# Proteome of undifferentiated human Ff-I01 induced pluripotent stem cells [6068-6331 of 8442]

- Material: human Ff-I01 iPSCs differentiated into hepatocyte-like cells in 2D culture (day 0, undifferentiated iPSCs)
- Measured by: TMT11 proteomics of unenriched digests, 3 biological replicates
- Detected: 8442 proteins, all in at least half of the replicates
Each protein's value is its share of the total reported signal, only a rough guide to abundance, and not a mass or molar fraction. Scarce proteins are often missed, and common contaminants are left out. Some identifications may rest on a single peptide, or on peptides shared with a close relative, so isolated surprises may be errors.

| rank | gene name | description | abundance (ppm) | found in |
| --- | --- | --- | --- | --- |
| 6068 | PSMC3IP | Homologous-pairing protein 2 homolog | 4.7 | 2/3 |
| 6069 | LMBRD1 | Lysosomal cobalamin transport escort protein LMBD1 | 4.7 | 3/3 |
| 6070 | WDR81 | WD repeat-containing protein 81 | 4.7 | 3/3 |
| 6071 | LOXL2 | Lysyl oxidase homolog 2 | 4.7 | 3/3 |
| 6072 | RHOB | Rho-related GTP-binding protein RhoB | 4.7 | 3/3 |
| 6073 | EPHB3 | Ephrin type-B receptor 3 | 4.6 | 3/3 |
| 6074 | MAP1LC3A | Microtubule-associated protein 1 light chain 3 alpha | 4.6 | 3/3 |
| 6075 | TMEM147 | Transmembrane protein 147 | 4.6 | 3/3 |
| 6076 | HIRIP3 | HIRA-interacting protein 3 | 4.6 | 3/3 |
| 6077 | CLSPN | Claspin | 4.6 | 3/3 |
| 6078 | CYB5R4 | Cytochrome b5 reductase 4 | 4.6 | 3/3 |
| 6079 | GAB1 | GRB2-associated-binding protein 1 | 4.6 | 3/3 |
| 6080 | MGST2 | Microsomal glutathione S-transferase 2 | 4.6 | 3/3 |
| 6081 | ODF2 | Outer dense fiber protein 2 | 4.6 | 3/3 |
| 6082 | KMT2A | Histone-lysine N-methyltransferase 2A | 4.6 | 3/3 |
| 6083 | ZC3H10 | Zinc finger CCCH domain-containing protein 10 | 4.6 | 3/3 |
| 6084 | NUS1 | Dehydrodolichyl diphosphate synthase complex subunit NUS1 | 4.6 | 3/3 |
| 6085 | DTNB | Dystrobrevin beta | 4.6 | 3/3 |
| 6086 | TMEM199 | Transmembrane protein 199 | 4.6 | 3/3 |
| 6087 | ANKRD52 | Serine/threonine-protein phosphatase 6 regulatory ankyrin repeat subunit C | 4.6 | 3/3 |
| 6088 | SLC26A2 | Sulfate transporter | 4.6 | 3/3 |
| 6089 | RLIG1 | RNA ligase 1 | 4.6 | 2/3 |
| 6090 | ECHDC2 | Enoyl-CoA hydratase domain-containing protein 2, mitochondrial | 4.6 | 3/3 |
| 6091 | CD55 | Complement decay-accelerating factor | 4.6 | 3/3 |
| 6092 | MAP3K2 | Mitogen-activated protein kinase kinase kinase 2 | 4.6 | 3/3 |
| 6093 | DNAJB14 | DnaJ homolog subfamily B member 14 | 4.6 | 3/3 |
| 6094 | USP22 | Ubiquitin carboxyl-terminal hydrolase 22 | 4.6 | 3/3 |
| 6095 | DPY19L1 | Protein C-mannosyl-transferase DPY19L1 | 4.6 | 3/3 |
| 6096 | MAPRE3 | Microtubule-associated protein RP/EB family member 3 | 4.6 | 3/3 |
| 6097 | NFKB1 | Nuclear factor NF-kappa-B p105 subunit | 4.6 | 3/3 |
| 6098 | TBC1D1 | TBC1 domain family member 1 | 4.6 | 3/3 |
| 6099 | SLC30A5 | Proton-coupled zinc antiporter SLC30A5 | 4.6 | 3/3 |
| 6100 | HNF4A | Hepatocyte nuclear factor 4-alpha | 4.6 | 3/3 |
| 6101 | RASSF7 | Ras association domain-containing protein 7 | 4.6 | 3/3 |
| 6102 | ATXN1L | Ataxin-1-like | 4.6 | 3/3 |
| 6103 | IPO13 | Importin-13 | 4.5 | 3/3 |
| 6104 | AKR1D1 | Aldo-keto reductase family 1 member D1 | 4.5 | 3/3 |
| 6105 | GRAMD4 | GRAM domain-containing protein 4 | 4.5 | 3/3 |
| 6106 | LMO4 | LIM domain transcription factor LMO4 | 4.5 | 3/3 |
| 6107 | S100PBP | S100P-binding protein | 4.5 | 2/3 |
| 6108 | PPP1R11 | E3 ubiquitin-protein ligase PPP1R11 | 4.5 | 3/3 |
| 6109 | IFT172 | Intraflagellar transport protein 172 homolog | 4.5 | 3/3 |
| 6110 | OXLD1 | Oxidoreductase-like domain-containing protein 1 | 4.5 | 3/3 |
| 6111 | AP1S1 | AP-1 complex subunit sigma-1A | 4.5 | 3/3 |
| 6112 | SMCR8 | Guanine nucleotide exchange protein SMCR8 | 4.5 | 3/3 |
| 6113 | UNC13B | Protein unc-13 homolog B | 4.5 | 3/3 |
| 6114 | LGALS8 | Galectin | 4.5 | 3/3 |
| 6115 | MBD4 | Methyl-CpG-binding domain protein 4 | 4.5 | 3/3 |
| 6116 | IFI30 | Gamma-interferon-inducible lysosomal thiol reductase | 4.5 | 3/3 |
| 6117 | PKN3 | Serine/threonine-protein kinase N3 | 4.5 | 3/3 |
| 6118 | C1orf226 | Uncharacterized protein C1orf226 | 4.5 | 3/3 |
| 6119 | GLCCI1 | Glucocorticoid-induced transcript 1 protein | 4.5 | 3/3 |
| 6120 | ABHD17B | Alpha/beta hydrolase domain-containing protein 17B | 4.5 | 3/3 |
| 6121 | CREB3L2 | Cyclic AMP-responsive element-binding protein 3-like protein 2 | 4.5 | 3/3 |
| 6122 | RWDD1 | RWD domain-containing protein 1 | 4.5 | 2/3 |
| 6123 | ZNF143 | Zinc finger protein 143 | 4.5 | 3/3 |
| 6124 | MAPK10 | Mitogen-activated protein kinase 10 | 4.5 | 3/3 |
| 6125 | PUS10 | tRNA pseudouridine synthase Pus10 | 4.5 | 3/3 |
| 6126 | SMAD1 | Mothers against decapentaplegic homolog 1 | 4.5 | 3/3 |
| 6127 | NDST1 | Bifunctional heparan sulfate N-deacetylase/N-sulfotransferase 1 | 4.5 | 3/3 |
| 6128 | C6orf120 | UPF0669 protein C6orf120 | 4.5 | 3/3 |
| 6129 | C5orf24 | UPF0461 protein C5orf24 | 4.5 | 3/3 |
| 6130 | HNF1B | Hepatocyte nuclear factor 1-beta | 4.5 | 3/3 |
| 6131 | MTHFR | Methylenetetrahydrofolate reductase (NADPH) | 4.5 | 3/3 |
| 6132 | SNCB | Beta-synuclein | 4.4 | 2/3 |
| 6133 | WFIKKN1 | WAP, Kazal, immunoglobulin, Kunitz and NTR domain-containing protein 1 | 4.4 | 3/3 |
| 6134 | EML3 | Echinoderm microtubule-associated protein-like 3 | 4.4 | 3/3 |
| 6135 | CRIP2 | Cysteine-rich protein 2 | 4.4 | 2/3 |
| 6136 | ZNF830 | Zinc finger protein 830 | 4.4 | 3/3 |
| 6137 | C19orf25 | UPF0449 protein C19orf25 | 4.4 | 3/3 |
| 6138 | PARL | Presenilin-associated rhomboid-like protein, mitochondrial | 4.4 | 3/3 |
| 6139 | ABHD4 | (Lyso)-N-acylphosphatidylethanolamine lipase | 4.4 | 3/3 |
| 6140 | CHD6 | Chromodomain-helicase-DNA-binding protein 6 | 4.4 | 3/3 |
| 6141 | CPXM1 | Probable carboxypeptidase X1 | 4.4 | 3/3 |
| 6142 | UCKL1 | Uridine-cytidine kinase-like 1 | 4.4 | 3/3 |
| 6143 | CIB1 | Calcium and integrin-binding protein 1 | 4.4 | 3/3 |
| 6144 | NXT2 | NTF2-related export protein 2 | 4.4 | 3/3 |
| 6145 | CEP192 | Centrosomal protein of 192 kDa | 4.4 | 3/3 |
| 6146 | ATG4C | Cysteine protease ATG4C | 4.4 | 3/3 |
| 6147 | OFD1 | Oral-facial-digital syndrome 1 protein | 4.4 | 3/3 |
| 6148 | COQ6 | Ubiquinone biosynthesis monooxygenase COQ6, mitochondrial | 4.4 | 3/3 |
| 6149 | TSEN34 | tRNA-splicing endonuclease subunit Sen34 | 4.4 | 3/3 |
| 6150 | ROGDI | Protein rogdi homolog | 4.4 | 3/3 |
| 6151 | USP16 | Ubiquitin carboxyl-terminal hydrolase 16 | 4.4 | 3/3 |
| 6152 | POT1 | Protection of telomeres protein 1 | 4.4 | 3/3 |
| 6153 | DYNLT3 | Dynein light chain Tctex-type 3 | 4.4 | 3/3 |
| 6154 | GNG4 | Guanine nucleotide-binding protein G(I)/G(S)/G(O) subunit gamma-4 | 4.4 | 2/3 |
| 6155 | PRMT6 | Protein arginine N-methyltransferase 6 | 4.4 | 3/3 |
| 6156 | SEC22A | Vesicle-trafficking protein SEC22a | 4.4 | 3/3 |
| 6157 | C8orf33 | UPF0488 protein C8orf33 | 4.4 | 3/3 |
| 6158 | UTP23 | rRNA-processing protein UTP23 homolog | 4.4 | 3/3 |
| 6159 | CEP97 | Centrosomal protein of 97 kDa | 4.4 | 3/3 |
| 6160 | MTCL1 | Microtubule cross-linking factor 1 | 4.4 | 3/3 |
| 6161 | SSX4 | Protein SSX4 | 4.4 | 2/3 |
| 6162 | VPS13B | Intermembrane lipid transfer protein VPS13B | 4.4 | 3/3 |
| 6163 | AMFR | E3 ubiquitin-protein ligase AMFR | 4.4 | 3/3 |
| 6164 | RETREG3 | Reticulophagy regulator 3 | 4.4 | 3/3 |
| 6165 | FAM241B | Protein FAM241B | 4.4 | 3/3 |
| 6166 | WDR55 | WD repeat-containing protein 55 | 4.4 | 3/3 |
| 6167 | CCDC71 | Coiled-coil domain-containing protein 71 | 4.4 | 3/3 |
| 6168 | PTPRM | Protein-tyrosine-phosphatase | 4.4 | 3/3 |
| 6169 | NCOA4 | Nuclear receptor coactivator 4 | 4.4 | 3/3 |
| 6170 | UGT3A2 | UDP-glucuronosyltransferase 3A2 | 4.3 | 3/3 |
| 6171 | CFAP36 | Cilia- and flagella-associated protein 36 | 4.3 | 3/3 |
| 6172 | USP9Y | Ubiquitin carboxyl-terminal hydrolase 9Y | 4.3 | 2/3 |
| 6173 | INTS6L | Integrator complex subunit 6-like | 4.3 | 3/3 |
| 6174 | TUFT1 | Tuftelin | 4.3 | 3/3 |
| 6175 | TBCK | TBC domain-containing protein kinase-like protein | 4.3 | 3/3 |
| 6176 | QPCTL | Glutaminyl-peptide cyclotransferase-like protein | 4.3 | 3/3 |
| 6177 | TRIM11 | E3 ubiquitin-protein ligase TRIM11 | 4.3 | 3/3 |
| 6178 | PLEKHM2 | Pleckstrin homology domain-containing family M member 2 | 4.3 | 3/3 |
| 6179 | CAMSAP2 | Calmodulin-regulated spectrin-associated protein 2 | 4.3 | 3/3 |
| 6180 | HGD | Homogentisate 1,2-dioxygenase | 4.3 | 3/3 |
| 6181 | FZD5 | Frizzled-5 | 4.3 | 3/3 |
| 6182 | FUT11 | GDP-fucose protein O-fucosyltransferase 4 | 4.3 | 3/3 |
| 6183 | HSD11B2 | 11-beta-hydroxysteroid dehydrogenase type 2 | 4.3 | 3/3 |
| 6184 | CIBAR1 | CBY1-interacting BAR domain-containing protein 1 | 4.3 | 3/3 |
| 6185 | SVIP | Small VCP/p97-interacting protein | 4.3 | 3/3 |
| 6186 | HMGN2 | Non-histone chromosomal protein HMG-17 | 4.3 | 3/3 |
| 6187 | MYO19 | Unconventional myosin-XIX | 4.3 | 3/3 |
| 6188 | GK | Glycerol kinase | 4.3 | 3/3 |
| 6189 | TMEM161A | Transmembrane protein 161A | 4.3 | 3/3 |
| 6190 | TMEM237 | Transmembrane protein 237 | 4.3 | 3/3 |
| 6191 | SLBP | Histone RNA hairpin-binding protein | 4.3 | 3/3 |
| 6192 | C19orf66 | UPF0515 protein C19orf66 | 4.3 | 3/3 |
| 6193 | TPK1 | Thiamin pyrophosphokinase 1 | 4.3 | 3/3 |
| 6194 | POLL | DNA polymerase lambda | 4.3 | 3/3 |
| 6195 | SIPA1L3 | Signal-induced proliferation-associated 1-like protein 3 | 4.3 | 3/3 |
| 6196 | BARGIN | Bargin | 4.3 | 3/3 |
| 6197 | ZKSCAN8 | Zinc finger protein with KRAB and SCAN domains 8 | 4.3 | 3/3 |
| 6198 | AGPAT3 | 1-acyl-sn-glycerol-3-phosphate acyltransferase gamma | 4.3 | 3/3 |
| 6199 | RESF1 | Retroelement silencing factor 1 | 4.3 | 3/3 |
| 6200 | HLCS | Biotin--protein ligase | 4.3 | 3/3 |
| 6201 | SDR39U1 | Epimerase family protein SDR39U1 | 4.2 | 3/3 |
| 6202 | ZC4H2 | Zinc finger C4H2 domain-containing protein | 4.2 | 3/3 |
| 6203 | SFXN2 | Sideroflexin-2 | 4.2 | 3/3 |
| 6204 | ATP11B | Phospholipid-transporting ATPase IF | 4.2 | 3/3 |
| 6205 | FAAP100 | Fanconi anemia core complex-associated protein 100 | 4.2 | 3/3 |
| 6206 | ARHGAP4 | Rho GTPase-activating protein 4 | 4.2 | 3/3 |
| 6207 | KLF16 | Krueppel-like factor 16 | 4.2 | 3/3 |
| 6208 | FBH1 | F-box DNA helicase 1 | 4.2 | 2/3 |
| 6209 | CLGN | Calmegin | 4.2 | 3/3 |
| 6210 | SOX17 | Transcription factor SOX-17 | 4.2 | 3/3 |
| 6211 | JMJD8 | JmjC domain-containing protein 8 | 4.2 | 3/3 |
| 6212 | CCNY | Cyclin-Y | 4.2 | 3/3 |
| 6213 | MRPS18C | Small ribosomal subunit protein bS18m | 4.2 | 3/3 |
| 6214 | EPB41L1 | Band 4.1-like protein 1 | 4.2 | 3/3 |
| 6215 | ERVS71-1 | Endogenous retrovirus group S71 member 1 Env polyprotein | 4.2 | 3/3 |
| 6216 | TRUB2 | Pseudouridylate synthase TRUB2, mitochondrial | 4.2 | 3/3 |
| 6217 | AGAP1 | Arf-GAP with GTPase, ANK repeat and PH domain-containing protein 1 | 4.2 | 3/3 |
| 6218 | DESI2 | Deubiquitinase DESI2 | 4.2 | 3/3 |
| 6219 | ATP9B | Probable phospholipid-transporting ATPase IIB | 4.2 | 3/3 |
| 6220 | ZDHHC18 | Palmitoyltransferase ZDHHC18 | 4.2 | 3/3 |
| 6221 | RAB3IP | Rab-3A-interacting protein | 4.2 | 3/3 |
| 6222 | GATA6 | Transcription factor GATA-6 | 4.2 | 3/3 |
| 6223 | TMEM159 | Promethin | 4.2 | 3/3 |
| 6224 | TXNL4B | Thioredoxin-like protein 4B | 4.2 | 3/3 |
| 6225 | SIK3 | Serine/threonine-protein kinase SIK3 | 4.2 | 3/3 |
| 6226 | MXRA7 | Matrix-remodeling-associated protein 7 | 4.2 | 3/3 |
| 6227 | DEGS1 | Sphingolipid delta(4)-desaturase DES1 | 4.2 | 3/3 |
| 6228 | MRPL30 | Large ribosomal subunit protein uL30m | 4.2 | 3/3 |
| 6229 | CDK16 | Cyclin-dependent kinase 16 | 4.2 | 3/3 |
| 6230 | NGRN | Neugrin | 4.2 | 3/3 |
| 6231 | RAB11FIP4 | Rab11 family-interacting protein 4 | 4.1 | 3/3 |
| 6232 | ATF7 | Cyclic AMP-dependent transcription factor ATF-7 | 4.1 | 3/3 |
| 6233 | H3F3B | Histone H3 | 4.1 | 3/3 |
| 6234 | RHBDF2 | Inactive rhomboid protein 2 | 4.1 | 3/3 |
| 6235 | MTHFSD | Methenyltetrahydrofolate synthase domain-containing protein | 4.1 | 3/3 |
| 6236 | LASS5 | Ceramide synthase 5 | 4.1 | 3/3 |
| 6237 | PMM1 | Phosphomannomutase 1 | 4.1 | 3/3 |
| 6238 | TYW5 | tRNA wybutosine-synthesizing protein 5 | 4.1 | 3/3 |
| 6239 | CHURC1 | Protein Churchill | 4.1 | 3/3 |
| 6240 | CDK2AP1 | Cyclin-dependent kinase 2-associated protein 1 | 4.1 | 3/3 |
| 6241 | PLA2G12A | Group XIIA secretory phospholipase A2 | 4.1 | 3/3 |
| 6242 | SLC31A1 | High affinity copper uptake protein 1 | 4.1 | 3/3 |
| 6243 | NRM | Nurim | 4.1 | 3/3 |
| 6244 | SLC35A2 | UDP-galactose translocator | 4.1 | 3/3 |
| 6245 | BRWD3 | Bromodomain and WD repeat-containing protein 3 | 4.1 | 3/3 |
| 6246 | PNPLA4 | Patatin-like phospholipase domain-containing protein 4 | 4.1 | 3/3 |
| 6247 | BSPRY | B box and SPRY domain-containing protein | 4.1 | 3/3 |
| 6248 | PPCDC | Phosphopantothenoylcysteine decarboxylase | 4.1 | 3/3 |
| 6249 | MX1 | Interferon-induced GTP-binding protein Mx1 | 4.1 | 3/3 |
| 6250 | DROSHA | Ribonuclease 3 | 4.1 | 3/3 |
| 6251 | RNF10 | E3 ubiquitin-protein ligase RNF10 | 4.1 | 2/3 |
| 6252 | FAM83F | Protein FAM83F | 4.1 | 3/3 |
| 6253 | SPNS1 | Protein spinster homolog 1 | 4.1 | 3/3 |
| 6254 | ARHGEF17 | Rho guanine nucleotide exchange factor 17 | 4.1 | 3/3 |
| 6255 | SESN2 | Sestrin-2 | 4.1 | 3/3 |
| 6256 | ZBTB33 | Transcriptional regulator Kaiso | 4.1 | 2/3 |
| 6257 | KRIT1 | Krev interaction trapped protein 1 | 4.1 | 3/3 |
| 6258 | WDR45 | WD repeat domain phosphoinositide-interacting protein 4 | 4.1 | 2/3 |
| 6259 | TCEA2 | Transcription elongation factor A protein 2 | 4.1 | 3/3 |
| 6260 | FMC1 | Protein FMC1 homolog | 4 | 3/3 |
| 6261 | ARHGAP23 | Rho GTPase-activating protein 23 | 4 | 3/3 |
| 6262 | C18orf8 | Regulator of MON1-CCZ1 | 4 | 3/3 |
| 6263 | BCAR1 | Breast cancer anti-estrogen resistance protein 1 | 4 | 3/3 |
| 6264 | DHRS3 | Short-chain dehydrogenase/reductase 3 | 4 | 3/3 |
| 6265 | C17orf62 | Cytochrome b-245 chaperone 1 | 4 | 3/3 |
| 6266 | MMADHC | Methylmalonic aciduria and homocystinuria type D protein, mitochondrial | 4 | 3/3 |
| 6267 | ZZZ3 | ZZ-type zinc finger-containing protein 3 | 4 | 3/3 |
| 6268 | FEZ2 | Fasciculation and elongation protein zeta-2 | 4 | 3/3 |
| 6269 | RHOF | Rho-related GTP-binding protein RhoF | 4 | 3/3 |
| 6270 | RNF169 | E3 ubiquitin-protein ligase RNF169 | 4 | 3/3 |
| 6271 | PUS7L | Pseudouridylate synthase PUS7L | 4 | 3/3 |
| 6272 | SCOC | Short coiled-coil protein | 4 | 3/3 |
| 6273 | CTIF | CBP80/20-dependent translation initiation factor | 4 | 3/3 |
| 6274 | CXXC5 | CXXC-type zinc finger protein 5 | 4 | 3/3 |
| 6275 | TBC1D10A | TBC1 domain family member 10A | 4 | 3/3 |
| 6276 | PRKAA2 | 5'-AMP-activated protein kinase catalytic subunit alpha-2 | 4 | 3/3 |
| 6277 | ABITRAM | Protein Abitram | 4 | 3/3 |
| 6278 | ZNF738 | Protein ZNF738 | 4 | 3/3 |
| 6279 | PGPEP1 | Pyroglutamyl-peptidase 1 | 4 | 3/3 |
| 6280 | GCNT1 | Beta-1,3-galactosyl-O-glycosyl-glycoprotein beta-1,6-N-acetylglucosaminyltransferase | 4 | 3/3 |
| 6281 | WDR73 | Integrator complex assembly factor WDR73 | 4 | 3/3 |
| 6282 | UBE2J1 | Ubiquitin-conjugating enzyme E2 J1 | 4 | 3/3 |
| 6283 | MTRF1L | Peptide chain release factor 1-like, mitochondrial | 4 | 3/3 |
| 6284 | APC | Adenomatous polyposis coli protein | 4 | 3/3 |
| 6285 | TMEM97 | Sigma intracellular receptor 2 | 3.9 | 3/3 |
| 6286 | EPB41L4A | Band 4.1-like protein 4A | 3.9 | 2/3 |
| 6287 | CCDC61 | Coiled-coil domain-containing protein 61 | 3.9 | 3/3 |
| 6288 | ABCC2 | ATP-binding cassette sub-family C member 2 | 3.9 | 2/3 |
| 6289 | RPS27 | Small ribosomal subunit protein eS27 | 3.9 | 3/3 |
| 6290 | BICD1 | Protein bicaudal D homolog 1 | 3.9 | 3/3 |
| 6291 | ZNF93 | Zinc finger protein 93 | 3.9 | 3/3 |
| 6292 | KLHL12 | Kelch-like protein 12 | 3.9 | 3/3 |
| 6293 | TBC1D14 | TBC1 domain family member 14 | 3.9 | 3/3 |
| 6294 | TAF2 | Transcription initiation factor TFIID subunit 2 | 3.9 | 3/3 |
| 6295 | ARHGAP32 | Rho GTPase-activating protein 32 | 3.9 | 3/3 |
| 6296 | NKX2-8 | Homeobox protein Nkx-2.8 | 3.9 | 3/3 |
| 6297 | PARP4 | Protein mono-ADP-ribosyltransferase PARP4 | 3.9 | 3/3 |
| 6298 | RYR2 | Ryanodine receptor 2 | 3.9 | 2/3 |
| 6299 | RMDN2 | Regulator of microtubule dynamics protein 2 | 3.9 | 3/3 |
| 6300 | RIPOR1 | Rho family-interacting cell polarization regulator 1 | 3.9 | 3/3 |
| 6301 | QSOX1 | Sulfhydryl oxidase 1 | 3.9 | 3/3 |
| 6302 | R3HDM1 | R3H domain-containing protein 1 | 3.9 | 3/3 |
| 6303 | SPOP | Speckle-type POZ protein | 3.9 | 3/3 |
| 6304 | STK25 | Serine/threonine-protein kinase 25 | 3.9 | 3/3 |
| 6305 | SELENOM | Selenoprotein M | 3.9 | 3/3 |
| 6306 | PKIG | cAMP-dependent protein kinase inhibitor gamma | 3.9 | 3/3 |
| 6307 | RAP1GAP2 | Rap1 GTPase-activating protein 2 | 3.9 | 3/3 |
| 6308 | NAIP | Baculoviral IAP repeat-containing protein 1 | 3.9 | 3/3 |
| 6309 | AMD1 | S-adenosylmethionine decarboxylase proenzyme | 3.9 | 3/3 |
| 6310 | KPTN | Kaptin | 3.9 | 2/3 |
| 6311 | CDS2 | Phosphatidate cytidylyltransferase 2 | 3.9 | 3/3 |
| 6312 | KALRN | Kalirin | 3.9 | 3/3 |
| 6313 | SENP6 | Sentrin-specific protease 6 | 3.9 | 3/3 |
| 6314 | TADA2B | Transcriptional adapter 2-beta | 3.9 | 3/3 |
| 6315 | LIPT1 | Lipoyl amidotransferase LIPT1, mitochondrial | 3.8 | 3/3 |
| 6316 | ERBB4 | Receptor tyrosine-protein kinase erbB-4 | 3.8 | 3/3 |
| 6317 | RAP1GAP | Rap1 GTPase-activating protein 1 | 3.8 | 3/3 |
| 6318 | ZYG11B | Protein zyg-11 homolog B | 3.8 | 3/3 |
| 6319 | SNX16 | Sorting nexin-16 | 3.8 | 3/3 |
| 6320 | HMBOX1 | Homeobox-containing protein 1 | 3.8 | 3/3 |
| 6321 | LIAS | Lipoyl synthase, mitochondrial | 3.8 | 3/3 |
| 6322 | ENTPD6 | Ectonucleoside triphosphate diphosphohydrolase 6 | 3.8 | 3/3 |
| 6323 | RGL2 | Ral guanine nucleotide dissociation stimulator-like 2 | 3.8 | 3/3 |
| 6324 | SS18L1 | Calcium-responsive transactivator | 3.8 | 3/3 |
| 6325 | TAF8 | Transcription initiation factor TFIID subunit 8 | 3.8 | 3/3 |
| 6326 | SNX19 | Sorting nexin-19 | 3.8 | 3/3 |
| 6327 | SLC4A2 | Anion exchange protein 2 | 3.8 | 3/3 |
| 6328 | SP1 | Transcription factor Sp1 | 3.8 | 3/3 |
| 6329 | GORASP1 | Golgi reassembly-stacking protein 1 | 3.8 | 3/3 |
| 6330 | BAD | Bcl2-associated agonist of cell death | 3.8 | 3/3 |
| 6331 | CLCN2 | Chloride channel protein 2 | 3.8 | 3/3 |